VIT_11s0052g00020 – Ubiquitin-specific protease family C19-related protein, Vitis vinifera

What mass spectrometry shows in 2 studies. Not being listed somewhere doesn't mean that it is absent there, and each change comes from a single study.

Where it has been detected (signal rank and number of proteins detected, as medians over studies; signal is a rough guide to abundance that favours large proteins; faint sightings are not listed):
leaf petiole (Vitis vinifera with Grapevine red blotch virus) [rank 2200 of 4000 (1 study)]

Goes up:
berry mesocarp of Niagara Rosada grapevine | veraison vs pre-veraison | 2.4-fold (n=3)
berry mesocarp of Niagara Rosada grapevine | post-veraison vs pre-veraison | 1.9-fold (n=3)